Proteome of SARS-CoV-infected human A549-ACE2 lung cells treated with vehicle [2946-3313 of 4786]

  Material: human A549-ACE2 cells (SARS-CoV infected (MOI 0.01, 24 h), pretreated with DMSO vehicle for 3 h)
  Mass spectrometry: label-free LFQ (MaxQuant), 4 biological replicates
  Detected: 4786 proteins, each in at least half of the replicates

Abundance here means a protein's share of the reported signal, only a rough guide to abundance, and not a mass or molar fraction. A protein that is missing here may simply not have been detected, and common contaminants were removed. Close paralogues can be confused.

gene	accession	protein	share (ppm)
TMED5	Q9Y3A6	Transmembrane emp24 domain-containing protein 5	19
HAUS6	Q7Z4H7	HAUS augmin-like complex subunit 6	19
SLC25A22	Q9H936	Mitochondrial glutamate carrier 1	19
TIMM17B	O60830	Mitochondrial import inner membrane translocase subunit Tim17-B	19
YTHDC1	Q96MU7	YTH domain-containing protein 1	19
PLCB3	Q01970	1-phosphatidylinositol 4,5-bisphosphate phosphodiesterase beta-3	19
LYPLAL1	Q5VWZ2	Lysophospholipase-like protein 1	19
PAPOLA	P51003	Poly(A) polymerase alpha	19
ANAPC7	Q9UJX3	Anaphase-promoting complex subunit 7	19
CDK5	Q00535	Cyclin-dependent kinase 5	19
CEBPB	P17676	CCAAT/enhancer-binding protein beta	19
DDX20	Q9UHI6	Probable ATP-dependent RNA helicase DDX20	19
SNTB2	Q13425	Beta-2-syntrophin	19
FBXO22	Q8NEZ5	F-box only protein 22	19
TMF1	P82094	TATA element modulatory factor	19
TOM1	O60784	Target of Myb1 membrane trafficking protein	19
SDF4	Q9BRK5	45 kDa calcium-binding protein	19
TSEN34	Q9BSV6	tRNA-splicing endonuclease subunit Sen34	19
VPS33B	Q9H267	Vacuolar protein sorting-associated protein 33B	19
EIF2B5	Q13144	Translation initiation factor eIF2B subunit epsilon	19
CERT1	Q9Y5P4	Ceramide transfer protein	19
RRM2B	Q7LG56	Ribonucleoside-diphosphate reductase subunit M2 B	19
TBK1	Q9UHD2	Serine/threonine-protein kinase TBK1	19
MSI2	Q96DH6	RNA-binding protein Musashi homolog 2	19
ISCU	Q9H1K1	Iron-sulfur cluster assembly enzyme ISCU	19
DDX10	Q13206	Probable ATP-dependent RNA helicase DDX10	19
PPAT	Q06203	Amidophosphoribosyltransferase	19
DRG2	P55039	Developmentally-regulated GTP-binding protein 2	19
RBBP6	Q7Z6E9	E3 ubiquitin-protein ligase RBBP6	19
RER1	O15258	Protein RER1	19
SACM1L	Q9NTJ5	Phosphatidylinositol-3-phosphatase SAC1	19
EXOC6	Q8TAG9	Exocyst complex component 6	19
DCAF1	Q9Y4B6	DDB1- and CUL4-associated factor 1	19
NCBP3	Q53F19	Nuclear cap-binding protein subunit 3	19
TRAF2	Q12933	TNF receptor-associated factor 2	19
SSR3	Q9UNL2	Translocon-associated protein subunit gamma	18
MRPL48	Q96GC5	Large ribosomal subunit protein mL48	18
ARL1	P40616	ADP-ribosylation factor-like protein 1	18
PRRC2A	P48634	Protein PRRC2A	18
ELOVL5	Q9NYP7	Very long chain fatty acid elongase 5	18
TLE1/TLE4	Q04724	Transducin-like enhancer protein 1	18
SMAP1	Q8IYB5	Stromal membrane-associated protein 1	18
NHSL3	Q9P206	NHS-like protein 3	18
ACTR1B	P42025	Beta-centractin	18
PIGT	Q969N2	GPI-anchor transamidase component PIGT	18
PPP6C	O00743	Serine/threonine-protein phosphatase 6 catalytic subunit	18
PPP6R1	Q9UPN7	Serine/threonine-protein phosphatase 6 regulatory subunit 1	18
ZNF512	Q96ME7	Zinc finger protein 512	18
NAPG	Q99747	Gamma-soluble NSF attachment protein	18
BET1	O15155	BET1 homolog	18
DDX3Y	O15523	ATP-dependent RNA helicase DDX3Y	18
FAT1	Q14517	Protocadherin Fat 1	18
MTHFS	P49914	5-formyltetrahydrofolate cyclo-ligase	18
CGGBP1	Q9UFW8	CGG triplet repeat-binding protein 1	18
DCTN6	O00399	Dynactin subunit 6	18
NXN	Q6DKJ4	Nucleoredoxin	18
NOL11	Q9H8H0	Nucleolar protein 11	18
ZFPL1	O95159	Zinc finger protein-like 1	18
PYCR3	Q53H96	Pyrroline-5-carboxylate reductase 3	18
LSM4	Q9Y4Z0	U6 snRNA-associated Sm-like protein LSm4	18
MRPL4	Q9BYD3	Large ribosomal subunit protein uL4m	18
AVEN	Q9NQS1	Cell death regulator Aven	18
RPA2	P15927	Replication protein A 32 kDa subunit	18
PDE4D	Q08499	3',5'-cyclic-AMP phosphodiesterase 4D	18
EDC3	Q96F86	Enhancer of mRNA-decapping protein 3	18
UBE2A	P49459	Ubiquitin-conjugating enzyme E2 A	18
RHOT2	Q8IXI1	Mitochondrial Rho GTPase 2	18
RPL7L1	Q6DKI1	Ribosomal protein uL30-like	18
NFKB2	Q00653	Nuclear factor NF-kappa-B p100 subunit	18
DVL2	O14641	Segment polarity protein dishevelled homolog DVL-2	18
MAK16	Q9BXY0	Protein MAK16 homolog	18
LAGE3	Q14657	EKC/KEOPS complex subunit LAGE3	18
ILKAP	Q9H0C8	Integrin-linked kinase-associated serine/threonine phosphatase 2C	18
POLA1	P09884	DNA polymerase alpha catalytic subunit	18
RBM6	P78332	RNA-binding protein 6	18
SRA1	Q9HD15	Steroid receptor RNA activator 1	18
STX8	Q9UNK0	Syntaxin-8	18
AAMP	Q13685	Angio-associated migratory cell protein	18
MDN1	Q9NU22	Midasin	18
SRPK2	P78362	SRSF protein kinase 2	18
SNX9	Q9Y5X1	Sorting nexin-9	18
MFAP1	P55081	Microfibrillar-associated protein 1	18
SERPINE1	P05121	Plasminogen activator inhibitor 1	18
UROD	P06132	Uroporphyrinogen decarboxylase	18
TATDN1	Q6P1N9	Deoxyribonuclease TATDN1	18
NPEPL1	Q8NDH3	Probable aminopeptidase NPEPL1	18
THOC7	Q6I9Y2	THO complex subunit 7	18
LSM3	P62310	U6 snRNA-associated Sm-like protein LSm3	18
SREK1	Q8WXA9	Splicing regulatory glutamine/lysine-rich protein 1	18
BCL9L	Q86UU0	B-cell CLL/lymphoma 9-like protein	18
ACTR10	Q9NZ32	Actin-related protein 10	18
CARMIL1	Q5VZK9	F-actin-uncapping protein LRRC16A	18
MAN2A1	Q16706	Alpha-mannosidase 2	18
DDAH1	O94760	N(G),N(G)-dimethylarginine dimethylaminohydrolase 1	18
ACOX3	O15254	Peroxisomal acyl-coenzyme A oxidase 3	18
DIP2B	Q9P265	Disco-interacting protein 2 homolog B	18
RNF181	Q9P0P0	E3 ubiquitin-protein ligase RNF181	18
ROMO1	P60602	Reactive oxygen species modulator 1	18
UBE2H	P62256	Ubiquitin-conjugating enzyme E2 H	18
UBA5	Q9GZZ9	Ubiquitin-like modifier-activating enzyme 5	18
PREB	Q9HCU5	Guanine nucleotide-exchange factor SEC12	18
ARHGEF18	Q6ZSZ5	Rho guanine nucleotide exchange factor 18	18
ASH2L	Q9UBL3	Set1/Ash2 histone methyltransferase complex subunit ASH2	18
SNAP23	O00161	Synaptosomal-associated protein 23	18
POLRMT	O00411	DNA-directed RNA polymerase, mitochondrial	18
MET	P08581	Hepatocyte growth factor receptor	18
COMMD10	Q9Y6G5	COMM domain-containing protein 10	18
NADK2	Q4G0N4	NAD kinase 2, mitochondrial	18
DIMT1	Q9UNQ2	Dimethyladenosine transferase	18
ARHGAP35	Q9NRY4	Rho GTPase-activating protein 35	18
MRPS18A	Q9NVS2	Large ribosomal subunit protein mL66	18
TXNDC15	Q96J42	Thioredoxin domain-containing protein 15	18
PRIM1	P49642	DNA primase small subunit	18
ACYP1	P07311	Acylphosphatase-1	18
RRM2	P31350	Ribonucleoside-diphosphate reductase subunit M2	17
RRAGC/RRAGD	Q9HB90	Ras-related GTP-binding protein C	17
DHODH	Q02127	Dihydroorotate dehydrogenase (quinone), mitochondrial	17
TPX2	Q9ULW0	Targeting protein for Xklp2	17
PHYH	O14832	Phytanoyl-CoA dioxygenase, peroxisomal	17
MRPS15	P82914	Small ribosomal subunit protein uS15m	17
MYO6	Q9UM54	Unconventional myosin-VI	17
BCAR1	P56945	Breast cancer anti-estrogen resistance protein 1	17
XAB2	Q9HCS7	Pre-mRNA-splicing factor SYF1	17
UXS1	Q8NBZ7	UDP-glucuronic acid decarboxylase 1	17
COMMD2	Q86X83	COMM domain-containing protein 2	17
RNASEH2A	O75792	Ribonuclease H2 subunit A	17
FAM91A1	Q658Y4	Protein FAM91A1	17
GOLGA7	Q7Z5G4	Golgin subfamily A member 7	17
MAPK14	Q16539	Mitogen-activated protein kinase 14	17
STK10	O94804	Serine/threonine-protein kinase 10	17
CBFB	Q13951	Core-binding factor subunit beta	17
HIKESHI	Q53FT3	Protein Hikeshi	17
TARS2	Q9BW92	Threonine--tRNA ligase, mitochondrial	17
SKIC2	Q15477	Superkiller complex protein 2	17
FLAD1	Q8NFF5	FAD synthase	17
CDC42BPA	Q5VT25	Serine/threonine-protein kinase MRCK alpha	17
UHRF1	Q96T88	E3 ubiquitin-protein ligase UHRF1	17
ERAL1	O75616	GTPase Era, mitochondrial	17
MRPL3	P09001	Large ribosomal subunit protein uL3m	17
GMDS	O60547	GDP-mannose 4,6 dehydratase	17
COIL	P38432	Coilin	17
PITPNA	Q00169	Phosphatidylinositol transfer protein alpha isoform	17
C17orf75	Q9HAS0	Protein Njmu-R1	17
CCDC51	Q96ER9	Mitochondrial potassium channel	17
MPI	P34949	Mannose-6-phosphate isomerase	17
STXBP2	Q15833	Syntaxin-binding protein 2	17
LYN	P07948	Tyrosine-protein kinase Lyn	17
VPS33A	Q96AX1	Vacuolar protein sorting-associated protein 33A	17
TOM1L1	O75674	TOM1-like protein 1	17
MRPL16	Q9NX20	Large ribosomal subunit protein uL16m	17
DPF2	Q92785	Zinc finger protein ubi-d4	17
ZMYND8	Q9ULU4	MYND-type zinc finger-containing chromatin reader ZMYND8	17
CUTC	Q9NTM9	Copper homeostasis protein cutC homolog	17
LPCAT3	Q6P1A2	Lysophospholipid acyltransferase 5	17
NECTIN2	Q92692	Nectin-2	17
RCOR1	Q9UKL0	REST corepressor 1	17
WIPF2	Q8TF74	WAS/WASL-interacting protein family member 2	17
PCYT2	Q99447	Ethanolamine-phosphate cytidylyltransferase	17
ZNF787	Q6DD87	Zinc finger protein 787	17
MAP1LC3B/MAP1LC3B2	Q9GZQ8	Microtubule-associated protein 1 light chain 3 beta	17
DMAC1	Q96GE9	Distal membrane-arm assembly complex protein 1	17
PPFIA1	Q13136	Liprin-alpha-1	17
RNASEH2B	Q5TBB1	Ribonuclease H2 subunit B	17
EMC4	Q5J8M3	ER membrane protein complex subunit 4	17
CNPY3	Q9BT09	Protein canopy homolog 3	17
IMP4	Q96G21	U3 small nucleolar ribonucleoprotein protein IMP4	17
NDUFA12	Q9UI09	NADH dehydrogenase [ubiquinone] 1 alpha subcomplex subunit 12	17
CWC15	Q9P013	Spliceosome-associated protein CWC15 homolog	17
CCDC12	Q8WUD4	Coiled-coil domain-containing protein 12	17
CMC2	Q9NRP2	COX assembly mitochondrial protein 2 homolog	17
ADPRS	Q9NX46	ADP-ribosylhydrolase ARH3	17
LNPEP	Q9UIQ6	Leucyl-cystinyl aminopeptidase	17
RBPMS	Q93062	RNA-binding protein with multiple splicing	17
FIP1L1	Q6UN15	Pre-mRNA 3'-end-processing factor FIP1	17
THNSL1	Q8IYQ7	Threonine synthase-like 1	17
SPTLC2	O15270	Serine palmitoyltransferase 2	17
TUBGCP2	Q9BSJ2	Gamma-tubulin complex component 2	17
TMUB1	Q9BVT8	Transmembrane and ubiquitin-like domain-containing protein 1	17
MRPS35	P82673	Small ribosomal subunit protein mS35	17
GLRX5	Q86SX6	Glutaredoxin-related protein 5, mitochondrial	17
CTPS2	Q9NRF8	CTP synthase 2	17
CHCHD6	Q9BRQ6	MICOS complex subunit MIC25	17
SMAD3	P84022	Mothers against decapentaplegic homolog 3	17
SSNA1	O43805	Microtubule nucleation factor SSNA1	17
HARS2	P49590	Histidine--tRNA ligase, mitochondrial	17
EXOC1	Q9NV70	Exocyst complex component 1	17
DHX8	Q14562	ATP-dependent RNA helicase DHX8	17
ELMO2	Q96JJ3	Engulfment and cell motility protein 2	17
DCK	P27707	Deoxycytidine kinase	17
POM121C/POM121	A8CG34	Nuclear envelope pore membrane protein POM 121C	17
CHAMP1	Q96JM3	Chromosome alignment-maintaining phosphoprotein 1	17
EPS15	P42566	Epidermal growth factor receptor substrate 15	17
ISOC2	Q96AB3	Isochorismatase domain-containing protein 2	17
TXLNG	Q9NUQ3	Gamma-taxilin	17
NIP7	Q9Y221	60S ribosome subunit biogenesis protein NIP7 homolog	17
CSK	P41240	Tyrosine-protein kinase CSK	17
CWC27	Q6UX04	Spliceosome-associated protein CWC27 homolog	17
UPF3B	Q9BZI7	Regulator of nonsense transcripts 3B	17
SLC1A4	P43007	Neutral amino acid transporter A	16
GON7	Q9BXV9	EKC/KEOPS complex subunit GON7	16
GTF3C2	Q8WUA4	General transcription factor 3C polypeptide 2	16
CHD8	Q9HCK8	Chromodomain-helicase-DNA-binding protein 8	16
MTCL1	Q9Y4B5	Microtubule cross-linking factor 1	16
TM9SF1	O15321	Transmembrane 9 superfamily member 1	16
TBC1D10B	Q4KMP7	TBC1 domain family member 10B	16
COA7	Q96BR5	Cytochrome c oxidase assembly factor 7	16
LZIC	Q8WZA0	Protein LZIC	16
UEVLD	Q8IX04	Ubiquitin-conjugating enzyme E2 variant 3	16
PWP2	Q15269	Periodic tryptophan protein 2 homolog	16
PNPLA6	Q8IY17	Patatin-like phospholipase domain-containing protein 6	16
VWA8	A3KMH1	von Willebrand factor A domain-containing protein 8	16
KYAT3	Q6YP21	Kynurenine--oxoglutarate transaminase 3	16
GSDME	O60443	Gasdermin-E	16
SNX8	Q9Y5X2	Sorting nexin-8	16
USP24	Q9UPU5	Ubiquitin carboxyl-terminal hydrolase 24	16
MRPS10	P82664	Small ribosomal subunit protein uS10m	16
RBM12B	Q8IXT5	RNA-binding protein 12B	16
RABEP1	Q15276	Rab GTPase-binding effector protein 1	16
ANKRD35	Q8N283	Ankyrin repeat domain-containing protein 35	16
SP3	Q02447	Transcription factor Sp3	16
OXSM	Q9NWU1	3-oxoacyl-[acyl-carrier-protein] synthase, mitochondrial	16
SPATS2	Q86XZ4	Spermatogenesis-associated serine-rich protein 2	16
RSF1	Q96T23	Remodeling and spacing factor 1	16
RAD23A	P54725	UV excision repair protein RAD23 homolog A	16
MAD1L1	Q9Y6D9	Mitotic spindle assembly checkpoint protein MAD1	16
COMTD1	Q86VU5	Catechol O-methyltransferase domain-containing protein 1	16
RAD51	Q06609	DNA repair protein RAD51 homolog 1	16
NSA2	O95478	Ribosome biogenesis protein NSA2 homolog	16
IFI35	P80217	Interferon-induced 35 kDa protein	16
TMEM9	Q9P0T7	Proton-transporting V-type ATPase complex assembly regulator TMEM9	16
NOP14	P78316	Nucleolar protein 14	16
UTP4	Q969X6	U3 small nucleolar RNA-associated protein 4 homolog	16
COMMD5	Q9GZQ3	COMM domain-containing protein 5	16
PATL1	Q86TB9	Protein PAT1 homolog 1	16
CDK12	Q9NYV4	Cyclin-dependent kinase 12	16
ASPSCR1	Q9BZE9	Tether containing UBX domain for GLUT4	16
WIZ	O95785	Protein Wiz	16
CUL2	Q13617	Cullin-2	16
KTI12	Q96EK9	Protein KTI12 homolog	16
NECAP2	Q9NVZ3	Adaptin ear-binding coat-associated protein 2	16
BCKDHA	P12694	2-oxoisovalerate dehydrogenase subunit alpha, mitochondrial	16
RAP1GAP	P47736	Rap1 GTPase-activating protein 1	16
RTCA	O00442	RNA 3'-terminal phosphate cyclase	16
ANO6	Q4KMQ2	Anoctamin-6	16
TBC1D9B	Q66K14	TBC1 domain family member 9B	16
SIRPA/SIRPB1	P78324	Tyrosine-protein phosphatase non-receptor type substrate 1	16
GRAMD1A	Q96CP6	Protein Aster-A	16
BLOC1S2	Q6QNY1	Biogenesis of lysosome-related organelles complex 1 subunit 2	16
OSBPL11	Q9BXB4	Oxysterol-binding protein-related protein 11	16
DR1	Q01658	Protein Dr1	16
TTC27	Q6P3X3	Tetratricopeptide repeat protein 27	16
JMJD6	Q6NYC1	Bifunctional arginine demethylase and lysyl-hydroxylase JMJD6	16
ATP9A	O75110	Probable phospholipid-transporting ATPase IIA	16
PPM1B	O75688	Protein phosphatase 1B	16
STX4	Q12846	Syntaxin-4	16
NDUFAF3	Q9BU61	NADH dehydrogenase [ubiquinone] 1 alpha subcomplex assembly factor 3	16
COG6	Q9Y2V7	Conserved oligomeric Golgi complex subunit 6	16
CASP3	P42574	Caspase-3	16
FAS	P25445	Tumor necrosis factor receptor superfamily member 6	16
CTCF	P49711	Transcriptional repressor CTCF	16
PCCB	P05166	Propionyl-CoA carboxylase beta chain, mitochondrial	16
DAPK1	P53355	Death-associated protein kinase 1	16
KRR1	Q13601	KRR1 small subunit processome component homolog	16
PHKB	Q93100	Phosphorylase b kinase regulatory subunit beta	16
NUDT2	P50583	Bis(5'-nucleosyl)-tetraphosphatase [asymmetrical]	16
H3-3A	P84243	Histone H3.3	16
TTC4	O95801	Tetratricopeptide repeat protein 4	16
DCAF13	Q9NV06	DDB1- and CUL4-associated factor 13	16
COL4A2	P08572	Collagen alpha-2(IV) chain	16
XPC	Q01831	DNA repair protein complementing XP-C cells	16
NELFA	Q9H3P2	Negative elongation factor A	16
RBM19	Q9Y4C8	Probable RNA-binding protein 19	16
NMD3	Q96D46	60S ribosomal export protein NMD3	16
AKAP9	Q99996	A-kinase anchor protein 9	16
DNPH1	O43598	5-hydroxymethyl-dUMP N-hydrolase	16
ANAPC1	Q9H1A4	Anaphase-promoting complex subunit 1	16
DNAJB4	Q9UDY4	DnaJ homolog subfamily B member 4	16
DNAJC5	Q9H3Z4	DnaJ homolog subfamily C member 5	16
NOL7	Q9UMY1	U3 small nucleolar RNA-associated protein NOL7	16
KIF2C	Q99661	Kinesin-like protein KIF2C	16
UTP6	Q9NYH9	U3 small nucleolar RNA-associated protein 6 homolog	16
IMPDH1	P20839	Inosine-5'-monophosphate dehydrogenase 1	16
CISD1	Q9NZ45	CDGSH iron-sulfur domain-containing protein 1	16
MYLK	Q15746	Myosin light chain kinase, smooth muscle	16
ANK1	P16157	Ankyrin-1	16
PHIP	Q8WWQ0	PH-interacting protein	15
SMARCB1	Q12824	SWI/SNF-related matrix-associated actin-dependent regulator of chromatin subfamily B member 1	15
NT5E	P21589	5'-nucleotidase	15
PIP4P1	Q86T03	Type 1 phosphatidylinositol 4,5-bisphosphate 4-phosphatase	15
SLC30A1	Q9Y6M5	Proton-coupled zinc antiporter SLC30A1	15
LSM14B	Q9BX40	Protein LSM14 homolog B	15
SEC11A	P67812	Signal peptidase complex catalytic subunit SEC11A	15
GALK2	Q01415	N-acetylgalactosamine kinase	15
CIAO2B	Q9Y3D0	Cytosolic iron-sulfur assembly component 2B	15
ARSL	P51690	Arylsulfatase L	15
RBM33	Q96EV2	RNA-binding protein 33	15
DRAP1	Q14919	Dr1-associated corepressor	15
TRIP4	Q15650	Activating signal cointegrator 1	15
LPGAT1	Q92604	Acyl-CoA:lysophosphatidylglycerol acyltransferase 1	15
CEP55	Q53EZ4	Centrosomal protein of 55 kDa	15
TUBB4A	P04350	Tubulin beta-4A chain	15
GOLGA1	Q92805	Golgin subfamily A member 1	15
PEX11B	O96011	Peroxisomal membrane protein 11B	15
ATPAF1	Q5TC12	ATP synthase mitochondrial F1 complex assembly factor 1	15
KIF21A	Q7Z4S6	Kinesin-like protein KIF21A	15
CAMSAP2	Q08AD1	Calmodulin-regulated spectrin-associated protein 2	15
PPP2R5E	Q16537	Serine/threonine-protein phosphatase 2A 56 kDa regulatory subunit epsilon isoform	15
SYNRG	Q9UMZ2	Synergin gamma	15
ALG13	Q9NP73	UDP-N-acetylglucosamine transferase subunit ALG13	15
CASP7	P55210	Caspase-7	15
EHMT1	Q9H9B1	Histone-lysine N-methyltransferase EHMT1	15
TRIM33	Q9UPN9	E3 ubiquitin-protein ligase TRIM33	15
PRC1	O43663	Protein regulator of cytokinesis 1	15
TCEAL4	Q96EI5	Transcription elongation factor A protein-like 4	15
PLIN4	Q96Q06	Perilipin-4	15
TOE1	Q96GM8	Target of EGR1 protein 1	15
NUP43	Q8NFH3	Nucleoporin Nup43	15
PDZD11	Q5EBL8	PDZ domain-containing protein 11	15
RING1	Q06587	E3 ubiquitin-protein ligase RING1	15
UBAC2	Q8NBM4	Ubiquitin-associated domain-containing protein 2	15
TIA1	P31483	Cytotoxic granule associated RNA binding protein TIA1	15
RBFOX2/RBFOX1	O43251	RNA binding protein fox-1 homolog 2	15
LAMTOR2	Q9Y2Q5	Ragulator complex protein LAMTOR2	15
DCAF7	P61962	DDB1- and CUL4-associated factor 7	15
MRPS16	Q9Y3D3	Small ribosomal subunit protein bS16m	15
TMEM192	Q8IY95	Transmembrane protein 192	15
PRKACB	P22694	cAMP-dependent protein kinase catalytic subunit beta	15
MTA1	Q13330	Metastasis-associated protein MTA1	15
ALDH1L2	Q3SY69	Mitochondrial 10-formyltetrahydrofolate dehydrogenase	15
ASF1A	Q9Y294	Histone chaperone ASF1A	15
CDC42EP4	Q9H3Q1	Cdc42 effector protein 4	15
BAD	Q92934	Bcl2-associated agonist of cell death	15
GET4	Q7L5D6	Golgi to ER traffic protein 4 homolog	15
CHD1	O14646	Chromodomain-helicase-DNA-binding protein 1	15
STRN4	Q9NRL3	Striatin-4	15
AAK1	Q2M2I8	AP2-associated protein kinase 1	15
DMTN	Q08495	Dematin	15
CADM1	Q9BY67	Cell adhesion molecule 1	15
DHX37	Q8IY37	Probable ATP-dependent RNA helicase DHX37	15
TRMT61B	Q9BVS5	tRNA (adenine(58)-N(1))-methyltransferase, mitochondrial	15
STX18	Q9P2W9	Syntaxin-18	15
HDDC2	Q7Z4H3	5'-deoxynucleotidase HDDC2	15
PTRHD1	Q6GMV3	Putative peptidyl-tRNA hydrolase PTRHD1	15
AP1S1	P61966	AP-1 complex subunit sigma-1A	15
MRPS12	O15235	Small ribosomal subunit protein uS12m	15
CNOT2	Q9NZN8	CCR4-NOT transcription complex subunit 2	15
CCNB1	P14635	G2/mitotic-specific cyclin-B1	15
KANK2	Q63ZY3	KN motif and ankyrin repeat domain-containing protein 2	15
RABL3	Q5HYI8	Rab-like protein 3	15
DDX52	Q9Y2R4	Probable ATP-dependent RNA helicase DDX52	15
NOPCHAP1	Q8N5I9	NOP protein chaperone 1	15
MUL1	Q969V5	Mitochondrial ubiquitin ligase activator of NFKB 1	15
NOL3	O60936	Nucleolar protein 3	15
UFC1	Q9Y3C8	Ubiquitin-fold modifier-conjugating enzyme 1	15
GOLM2	Q6P4E1	Protein GOLM2	15
ARFIP2	P53365	Arfaptin-2	15
PIP4K2B	P78356	Phosphatidylinositol 5-phosphate 4-kinase type-2 beta	15
MAP2K3	P46734	Dual specificity mitogen-activated protein kinase kinase 3	15
AK6	Q9Y3D8	Adenylate kinase isoenzyme 6	15
CALCOCO2	Q13137	Calcium-binding and coiled-coil domain-containing protein 2	15
MIOS	Q9NXC5	GATOR2 complex protein MIOS	15
CCDC9	Q9Y3X0	Coiled-coil domain-containing protein 9	15
MLKL	Q8NB16	Mixed lineage kinase domain-like protein	15
SMG8	Q8ND04	Nonsense-mediated mRNA decay factor SMG8	15
ZC2HC1A	Q96GY0	Zinc finger C2HC domain-containing protein 1A	15
UBE2E1	P51965	Ubiquitin-conjugating enzyme E2 E1	15
MRM3	Q9HC36	rRNA methyltransferase 3, mitochondrial	15
BNIP1	Q12981	Vesicle transport protein SEC20	14